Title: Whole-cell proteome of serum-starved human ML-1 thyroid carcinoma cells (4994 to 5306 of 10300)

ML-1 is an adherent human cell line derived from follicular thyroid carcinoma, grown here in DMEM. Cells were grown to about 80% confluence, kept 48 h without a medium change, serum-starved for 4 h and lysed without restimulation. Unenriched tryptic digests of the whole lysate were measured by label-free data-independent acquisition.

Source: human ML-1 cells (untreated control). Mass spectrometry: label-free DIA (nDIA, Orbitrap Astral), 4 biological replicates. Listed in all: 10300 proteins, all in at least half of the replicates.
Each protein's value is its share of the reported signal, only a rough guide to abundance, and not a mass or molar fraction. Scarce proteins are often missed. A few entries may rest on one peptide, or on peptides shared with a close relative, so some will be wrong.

2-(3-amino-3-carboxypropyl)histidine synthase subunit 2 (DPH2)	18 ppm
Myocardin-related transcription factor A (MRTFA)	18 ppm
Tyrosyl-DNA phosphodiesterase 1 (TDP1)	18 ppm
Pantothenate kinase 3 (PANK3)	18 ppm
Kinesin-like protein KIF1C (KIF1C)	18 ppm
ADP-ribosylation factor-like protein 5A (ARL5A)	18 ppm
Protein CUSTOS (CUSTOS)	18 ppm
NADH-ubiquinone oxidoreductase chain 1 (MT-ND1)	18 ppm
Very large A-kinase anchor protein (CRYBG3)	18 ppm
Mediator of RNA polymerase II transcription subunit 18 (MED18)	18 ppm
Fibronectin type III and SPRY domain-containing protein 1 (FSD1)	18 ppm
Casein kinase I isoform gamma-3 (CSNK1G3)	18 ppm
Secretogranin-2 (SCG2)	18 ppm
DNA-directed RNA polymerase III subunit RPC2 (POLR3B)	18 ppm
Chromodomain Y-like protein (CDYL)	18 ppm
Protein TEX261 (TEX261)	18 ppm
Protein FAM83H (FAM83H)	18 ppm
DNA replication complex GINS protein SLD5 (GINS4)	18 ppm
H(+)/Cl(-) exchange transporter 3 (CLCN3)	18 ppm
Ribosomal RNA-processing protein 8 (RRP8)	18 ppm
LHFPL tetraspan subfamily member 2 protein (LHFPL2)	18 ppm
Teneurin-3 (TENM3)	18 ppm
Mitochondrial potassium channel ATP-binding subunit (ABCB8)	18 ppm
Msx2-interacting protein (SPEN)	18 ppm
ERC protein 2 (ERC2)	18 ppm
Peroxidasin homolog (PXDN)	18 ppm
Tyrosine-protein phosphatase non-receptor type 13 (PTPN13)	18 ppm
SH3 domain-binding glutamic acid-rich-like protein 2 (SH3BGRL2)	17 ppm
ADP-ribosylation factor-binding protein GGA3 (GGA3)	17 ppm
Electron transfer flavoprotein regulatory factor 1 (ETFRF1)	17 ppm
Angiogenic factor with G patch and FHA domains 1 (AGGF1)	17 ppm
2-hydroxyacyl-CoA lyase 1 (HACL1)	17 ppm
Coiled-coil domain-containing protein 90B, mitochondrial (CCDC90B)	17 ppm
WD repeat-containing protein 81 (WDR81)	17 ppm
Protein FAM210A (FAM210A)	17 ppm
Zinc finger ZZ-type and EF-hand domain-containing protein 1 (ZZEF1)	17 ppm
Coiled-coil domain-containing protein 50 (CCDC50)	17 ppm
Protein HIRA (HIRA)	17 ppm
Alpha-(1,6)-fucosyltransferase (FUT8)	17 ppm
Cellular retinoic acid-binding protein 1 (CRABP1)	17 ppm
Exonuclease 3'-5' domain-containing protein 2 (EXD2)	17 ppm
Transmembrane emp24 domain-containing protein 3 (TMED3)	17 ppm
Annexin A13 (ANXA13)	17 ppm
Interferon-induced helicase C domain-containing protein 1 (IFIH1)	17 ppm
Choline/ethanolaminephosphotransferase 1 (CEPT1)	17 ppm
2-oxoglutarate dehydrogenase-like, mitochondrial (OGDHL)	17 ppm
Hepatocyte growth factor receptor (MET)	17 ppm
BPTF-associated chromatin complex component 1 (BACC1)	17 ppm
ER membrane protein complex subunit 10 (EMC10)	17 ppm
Disintegrin and metalloproteinase domain-containing protein 15 (ADAM15)	17 ppm
CCHC-type zinc finger nucleic acid binding protein (CNBP)	17 ppm
Adenylyltransferase and sulfurtransferase MOCS3 (MOCS3)	17 ppm
Protein GPR108 (GPR108)	17 ppm
Rho guanine nucleotide exchange factor 10-like protein (ARHGEF10L)	17 ppm
GATOR2 complex protein MIOS (MIOS)	17 ppm
Serine/threonine-protein phosphatase 4 regulatory subunit 2 (PPP4R2)	17 ppm
Trafficking protein particle complex subunit 11 (TRAPPC11)	17 ppm
AT-rich interactive domain-containing protein 1B (ARID1B)	17 ppm
Centrin-2 (CETN2)	17 ppm
Glucose-fructose oxidoreductase domain-containing protein 2 (GFOD2)	17 ppm
Ribonuclease P protein subunit p14 (RPP14)	17 ppm
Nostrin (NOSTRIN)	17 ppm
TNF receptor-associated factor 6 (TRAF6)	17 ppm
Exopolyphosphatase PRUNE1 (PRUNE1)	17 ppm
Probable ribosome biogenesis protein RLP24 (RSL24D1)	17 ppm
Transcription intermediary factor 1-alpha (TRIM24)	17 ppm
5-taurinomethyluridine-[tRNA] synthase subunit MTO1, mitochondrial (MTO1)	17 ppm
E3 ubiquitin-protein ligase ZFP91 (ZFP91)	17 ppm
Actin-binding LIM protein 1 (ABLIM1)	17 ppm
Gamma-parvin (PARVG)	17 ppm
Tetratricopeptide repeat protein 13 (TTC13)	17 ppm
tRNA wybutosine-synthesizing protein 5 (TYW5)	17 ppm
Formylglycine-generating enzyme (SUMF1)	17 ppm
Vesicle transport through interaction with t-SNAREs homolog 1A (VTI1A)	17 ppm
Protein phosphatase EYA3 (EYA3)	17 ppm
FAS-associated death domain protein (FADD)	17 ppm
Gamma-tubulin complex component 4 (TUBGCP4)	17 ppm
WD repeat and HMG-box DNA-binding protein 1 (WDHD1)	17 ppm
G2/mitotic-specific cyclin-B1 (CCNB1)	17 ppm
ADP-ribose glycohydrolase OARD1 (OARD1)	17 ppm
Centrosome-associated protein CEP250 (CEP250)	17 ppm
Ral GTPase-activating protein subunit alpha-1 (RALGAPA1)	17 ppm
Male-enhanced antigen 1 (MEA1)	17 ppm
Protein arginine methyltransferase NDUFAF7, mitochondrial (NDUFAF7)	17 ppm
Death-associated protein kinase 3 (DAPK3)	17 ppm
Phosphatidylinositol 4-kinase beta (PI4KB)	17 ppm
Biorientation of chromosomes in cell division protein 1-like 1 (BOD1L1)	17 ppm
RNA-binding protein with multiple splicing 2 (RBPMS2)	17 ppm
CD109 antigen (CD109)	17 ppm
Heme A synthase COX15 (COX15)	17 ppm
Dynein light chain 2, cytoplasmic (DYNLL2)	17 ppm
UDP-glucose:glycoprotein glucosyltransferase 2 (UGGT2)	17 ppm
Neurogenic locus notch homolog protein 2 (NOTCH2)	17 ppm
Epiplakin (EPPK1)	17 ppm
NAD-dependent protein deacetylase sirtuin-1 (SIRT1)	17 ppm
Serine/threonine-protein kinase B-raf (BRAF)	17 ppm
Protein canopy homolog 4 (CNPY4)	17 ppm
NADH dehydrogenase [ubiquinone] flavoprotein 3, mitochondrial (NDUFV3)	17 ppm
Neuropilin-2 (NRP2)	17 ppm
DNL-type zinc finger protein (DNLZ)	17 ppm
Runt-related transcription factor 1 (RUNX1)	17 ppm
Leucine-rich repeat-containing protein 14 (LRRC14)	17 ppm
Chondroitin sulfate synthase 1 (CHSY1)	17 ppm
mRNA-decapping enzyme 1A (DCP1A)	17 ppm
Kinesin-like protein KIF3A (KIF3A)	17 ppm
Hemicentin-2 (HMCN2)	17 ppm
Lysine-specific demethylase 5D (KDM5D)	17 ppm
Mediator of RNA polymerase II transcription subunit 20 (MED20)	17 ppm
Integral membrane protein 2C (ITM2C)	17 ppm
Inositol hexakisphosphate and diphosphoinositol-pentakisphosphate kinase 1 (PPIP5K1)	17 ppm
NAD-dependent protein deacetylase sirtuin-2 (SIRT2)	17 ppm
Tonsoku-like protein (TONSL)	17 ppm
Schlafen family member 5 (SLFN5)	17 ppm
Small ribosomal subunit protein mS37 (CHCHD1)	17 ppm
Receptor tyrosine-protein kinase erbB-2 (ERBB2)	17 ppm
TELO2-interacting protein 2 (TTI2)	17 ppm
RNA-binding motif, single-stranded-interacting protein 3 (RBMS3)	17 ppm
Centrosomal protein of 41 kDa (CEP41)	17 ppm
CDK2-associated and cullin domain-containing protein 1 (CACUL1)	17 ppm
F-box/LRR-repeat protein 20 (FBXL20)	17 ppm
Nucleolar protein 4-like (NOL4L)	17 ppm
Serine/threonine-protein kinase D3 (PRKD3)	17 ppm
Phospholipid phosphatase 3 (PLPP3)	17 ppm
BRI3-binding protein (BRI3BP)	17 ppm
MAU2 chromatid cohesion factor homolog (MAU2)	17 ppm
Helicase SRCAP (SRCAP)	17 ppm
PI-PLC X domain-containing protein 3 (PLCXD3)	17 ppm
ASNSD1 upstream open reading frame protein (ASDURF)	17 ppm
Phosphatidate phosphatase LPIN1 (LPIN1)	17 ppm
Gamma-aminobutyric acid receptor-associated protein-like 2 (GABARAPL2)	17 ppm
E3 ubiquitin-protein ligase Midline-1 (MID1)	17 ppm
TBC1 domain family member 1 (TBC1D1)	17 ppm
Dedicator of cytokinesis protein 4 (DOCK4)	17 ppm
Tetratricopeptide repeat protein 5 (TTC5)	17 ppm
Activin receptor type-1 (ACVR1)	17 ppm
E3 ubiquitin-protein ligase ARIH2 (ARIH2)	17 ppm
STING ER exit protein (STEEP1)	17 ppm
Serine hydrolase BPHL (BPHL)	17 ppm
Beta-1-syntrophin (SNTB1)	16 ppm
Insulin-like growth factor-binding protein 5 (IGFBP5)	16 ppm
Guanine nucleotide-binding protein G(I)/G(S)/G(O) subunit gamma-11 (GNG11)	16 ppm
Pro-cathepsin H (CTSH)	16 ppm
Kinesin-like protein KIF20A (KIF20A)	16 ppm
Proteasome assembly chaperone 4 (PSMG4)	16 ppm
CDK-activating kinase assembly factor MAT1 (MNAT1)	16 ppm
U3 small nucleolar RNA-associated protein 6 homolog (UTP6)	16 ppm
G patch domain-containing protein 8 (GPATCH8)	16 ppm
Peroxisomal membrane protein 4 (PXMP4)	16 ppm
Kelch-like protein 22 (KLHL22)	16 ppm
Neutral amino acid transporter A (SLC1A4)	16 ppm
Transmembrane protein 179B (TMEM179B)	16 ppm
AP-1 complex subunit sigma-3 (AP1S3)	16 ppm
ADP-ribosylation factor-binding protein GGA1 (GGA1)	16 ppm
DNA-directed RNA polymerases I, II, and III subunit RPABC2 (POLR2F)	16 ppm
Glutathione S-transferase theta-2 (GSTT2)	16 ppm
Nebulette (NEBL)	16 ppm
Bromodomain-containing protein 8 (BRD8)	16 ppm
Regulator of nonsense transcripts 3B (UPF3B)	16 ppm
ER membrane protein complex subunit 6 (EMC6)	16 ppm
Glycosaminoglycan xylosylkinase (FAM20B)	16 ppm
Mediator of RNA polymerase II transcription subunit 10 (MED10)	16 ppm
Sialate O-acetylesterase (SIAE)	16 ppm
Protein S100-A3 (S100A3)	16 ppm
Death effector domain-containing protein (DEDD)	16 ppm
Cyclin-T1 (CCNT1)	16 ppm
Beta-mannosidase (MANBA)	16 ppm
Dysferlin (DYSF)	16 ppm
Pseudouridylate synthase RPUSD2 (RPUSD2)	16 ppm
PCNA-associated factor (PCLAF)	16 ppm
(3R)-3-hydroxyacyl-CoA dehydrogenase (HSD17B8)	16 ppm
Pre-mRNA-processing factor 39 (PRPF39)	16 ppm
Carboxypeptidase M (CPM)	16 ppm
Proteasome maturation protein (POMP)	16 ppm
Cyclin-dependent kinase inhibitor 2A (CDKN2A)	16 ppm
F-box only protein 4 (FBXO4)	16 ppm
CLIP-associating protein 2 (CLASP2)	16 ppm
Tetraspanin-14 (TSPAN14)	16 ppm
Homogentisate 1,2-dioxygenase (HGD)	16 ppm
Protein FAM89A (FAM89A)	16 ppm
Uncharacterized protein KIAA1143 (KIAA1143)	16 ppm
Tetraspanin-1 (TSPAN1)	16 ppm
Receptor expression-enhancing protein 4 (REEP4)	16 ppm
Ubiquitin domain-containing protein 1 (UBTD1)	16 ppm
Phosphopantothenoylcysteine decarboxylase (PPCDC)	16 ppm
UMP-CMP kinase 2, mitochondrial (CMPK2)	16 ppm
Engulfment and cell motility protein 1 (ELMO1)	16 ppm
Squalene monooxygenase (SQLE)	16 ppm
EKC/KEOPS complex subunit LAGE3 (LAGE3)	16 ppm
Tubulin-specific chaperone cofactor E-like protein (TBCEL)	16 ppm
Kinesin-like protein KIF3B (KIF3B)	16 ppm
Dynactin subunit 6 (DCTN6)	16 ppm
Histone acetyltransferase KAT7 (KAT7)	16 ppm
Alpha-ketoglutarate-dependent dioxygenase alkB homolog 4 (ALKBH4)	16 ppm
E3 ubiquitin-protein ligase KCMF1 (KCMF1)	16 ppm
Transcription initiation factor TFIID subunit 7 (TAF7)	16 ppm
Acyl-CoA (8-3)-desaturase (FADS1)	16 ppm
Macoilin (MACO1)	16 ppm
E1A-binding protein p400 (EP400)	16 ppm
Receptor-type tyrosine-protein phosphatase epsilon (PTPRE)	16 ppm
LIM domain only protein 7 (LMO7)	16 ppm
BTB/POZ domain-containing protein KCTD16 (KCTD16)	16 ppm
Peroxisomal ATPase PEX6 (PEX6)	16 ppm
Amyloid beta precursor protein binding family B member 2 (APBB2)	16 ppm
Protein PALS1 (PALS1)	16 ppm
Cytochrome b-c1 complex subunit 10 (UQCR11)	16 ppm
Phosphatidylglycerophosphatase and protein-tyrosine phosphatase 1 (PTPMT1)	16 ppm
Large ribosomal subunit protein uL30m (MRPL30)	16 ppm
PDZ domain-containing protein 11 (PDZD11)	16 ppm
CDC42 small effector protein 1 (CDC42SE1)	16 ppm
Microtubule-associated protein 1 light chain 3 alpha (MAP1LC3A)	16 ppm
G-protein coupled receptor family C group 5 member C (GPRC5C)	16 ppm
GSK3B-interacting protein (GSKIP)	16 ppm
Homer protein homolog 1 (HOMER1)	16 ppm
Plasmanylethanolamine desaturase 1 (PEDS1)	16 ppm
TFIIA-alpha and beta-like factor (GTF2A1L)	16 ppm
Cytoplasmic phosphatidylinositol transfer protein 1 (PITPNC1)	16 ppm
Mesoderm induction early response protein 1 (MIER1)	16 ppm
Polyadenylate-binding protein-interacting protein 2 (PAIP2)	16 ppm
OTU domain-containing protein 4 (OTUD4)	16 ppm
Chaperone Ric-8B (RIC8B)	16 ppm
Transcription factor Gibbin (AHDC1)	16 ppm
Ubiquitin carboxyl-terminal hydrolase 34 (USP34)	16 ppm
Nonsense-mediated mRNA decay factor SMG9 (SMG9)	16 ppm
Tensin-2 (TNS2)	16 ppm
Phosphatidylinositol 3,4,5-trisphosphate 3-phosphatase and dual-specificity protein phosphatase PTEN (PTEN)	16 ppm
Integral membrane protein 2B (ITM2B)	16 ppm
Volume-regulated anion channel subunit LRRC8C (LRRC8C)	16 ppm
SID1 transmembrane family member 2 (SIDT2)	16 ppm
Probable E3 ubiquitin-protein ligase DTX3 (DTX3)	16 ppm
DNA-directed RNA polymerase II subunit RPB4 (POLR2D)	16 ppm
Stearoyl-CoA desaturase 5 (SCD5)	16 ppm
Phosphorylase b kinase regulatory subunit alpha, liver isoform (PHKA2)	16 ppm
Nuclear protein AMMECR1 (AMMECR1)	16 ppm
WD repeat and FYVE domain-containing protein 3 (WDFY3)	16 ppm
Syndetin (VPS50)	16 ppm
Disabled homolog 2-interacting protein (DAB2IP)	16 ppm
Nucleolar MIF4G domain-containing protein 1 (NOM1)	16 ppm
Protein NEDD1 (NEDD1)	16 ppm
BolA-like protein 1 (BOLA1)	16 ppm
AP-5 complex subunit zeta-1 (AP5Z1)	16 ppm
Normal mucosa of esophagus-specific gene 1 protein (NMES1)	16 ppm
Tumor suppressor candidate 2 (TUSC2)	16 ppm
Radial spoke head 10 homolog B2 (RSPH10B2/RSPH10B)	16 ppm
LIM and senescent cell antigen-like-containing domain protein 2 (LIMS2)	16 ppm
Peptidyl-tRNA hydrolase (PTRH1)	16 ppm
CCR4-NOT transcription complex subunit 6-like (CNOT6L)	16 ppm
Neuronal calcium sensor 1 (NCS1)	16 ppm
F-box/LRR-repeat protein 6 (FBXL6)	16 ppm
Protein KHNYN (KHNYN)	16 ppm
Protein-L-histidine N-pros-methyltransferase (METTL9)	16 ppm
Transmembrane protein 222 (TMEM222)	16 ppm
TATA element modulatory factor (TMF1)	16 ppm
Insulin receptor substrate 2 (IRS2)	16 ppm
Cyclin-dependent kinase inhibitor 1B (CDKN1B)	16 ppm
Unconventional myosin-Id (MYO1D)	16 ppm
Plasma membrane ascorbate-dependent reductase CYBRD1 (CYBRD1)	16 ppm
Kelch-like protein 14 (KLHL14)	16 ppm
Acyl-coenzyme A diphosphatase FITM2 (FITM2)	16 ppm
RNA polymerase II-associated protein 1 (RPAP1)	16 ppm
Elongator complex protein 6 (ELP6)	16 ppm
GTPase HRas (HRAS)	16 ppm
Integrator complex subunit 15 (INTS15)	16 ppm
Transmembrane protein 115 (TMEM115)	16 ppm
AN1-type zinc finger protein 1 (ZFAND1)	16 ppm
Na(+)/H(+) exchange regulatory cofactor NHE-RF2 (NHERF2)	16 ppm
Cysteine and histidine-rich protein 1 (CYHR1)	16 ppm
Metal transporter CNNM3 (CNNM3)	16 ppm
EF-hand calcium-binding domain-containing protein 3 (EFCAB3)	16 ppm
Membrane-associated phosphatidylinositol transfer protein 1 (PITPNM1)	16 ppm
Cyclin-dependent kinase 4 inhibitor C (CDKN2C)	16 ppm
Disks large homolog 3 (DLG3)	16 ppm
StAR-related lipid transfer protein 13 (STARD13)	16 ppm
Receptor-type tyrosine-protein phosphatase gamma (PTPRG)	16 ppm
Arf-GAP with Rho-GAP domain, ANK repeat and PH domain-containing protein 3 (ARAP3)	16 ppm
Evolutionarily conserved signaling intermediate in Toll pathway, mitochondrial (ECSIT)	16 ppm
COMM domain-containing protein 6 (COMMD6)	16 ppm
Syntaxin-binding protein 6 (STXBP6)	16 ppm
Calcium homeostasis modulator protein 5 (CALHM5)	16 ppm
Condensin-2 complex subunit G2 (NCAPG2)	15 ppm
Protein phosphatase 1 regulatory subunit 21 (PPP1R21)	15 ppm
Tetratricopeptide repeat protein 17 (TTC17)	15 ppm
Calpain-5 (CAPN5)	15 ppm
Rab11 family-interacting protein 5 (RAB11FIP5)	15 ppm
Nuclear factor of activated T-cells, cytoplasmic 4 (NFATC4)	15 ppm
Peroxisomal trans-2-enoyl-CoA reductase (PECR)	15 ppm
Mortality factor 4-like protein 1 (MORF4L1)	15 ppm
Selenoprotein S (SELENOS)	15 ppm
Zinc finger MYM-type protein 4 (ZMYM4)	15 ppm
Uridine phosphorylase 1 (UPP1)	15 ppm
TRAF family member-associated NF-kappa-B activator (TANK)	15 ppm
ATPase family AAA domain-containing protein 2 (ATAD2)	15 ppm
Spastin (SPAST)	15 ppm
Mitotic spindle assembly checkpoint protein MAD2B (MAD2L2)	15 ppm
Glycerol kinase (GK)	15 ppm
V-type proton ATPase 116 kDa subunit a 2 (ATP6V0A2)	15 ppm
Propionyl-CoA carboxylase alpha chain, mitochondrial (PCCA)	15 ppm
Mismatch repair endonuclease PMS2 (PMS2)	15 ppm
PX domain-containing protein kinase-like protein (PXK)	15 ppm
Unconventional myosin-VI (MYO6)	15 ppm
Pleckstrin homology domain-containing family A member 2 (PLEKHA2)	15 ppm
E3 ISG15--protein ligase HERC5 (HERC5)	15 ppm
Syntaxin-17 (STX17)	15 ppm
Synergin gamma (SYNRG)	15 ppm
Homeobox protein Nkx-2.1 (NKX2-1)	15 ppm
Glutamine-dependent NAD(+) synthetase (NADSYN1)	15 ppm
Rap guanine nucleotide exchange factor 2 (RAPGEF2)	15 ppm
Amphoterin-induced protein 2 (AMIGO2)	15 ppm
Platelet-derived growth factor receptor beta (PDGFRB)	15 ppm
Sodium-coupled neutral amino acid symporter 2 (SLC38A2)	15 ppm
DNA (cytosine-5)-methyltransferase 3A (DNMT3A)	15 ppm
Tyrosine-protein kinase Lyn (LYN)	15 ppm
MAX gene-associated protein (MGA)	15 ppm
Twinkle mtDNA helicase (TWNK)	15 ppm